# Plasmodium falciparum PF3D7_1321100 – Protein kinase domain-containing protein

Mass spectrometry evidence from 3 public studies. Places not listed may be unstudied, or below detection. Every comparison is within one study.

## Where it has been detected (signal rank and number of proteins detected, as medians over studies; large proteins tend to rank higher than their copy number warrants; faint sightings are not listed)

cultured cells (Plasmodium falciparum with Homo sapiens) — rank 1700 of 2500 (1 study)
gametocytes — rank 2400 of 4300 (1 study)
cultured cells — rank 2500 of 3800 (2 studies, 2400 to 2500)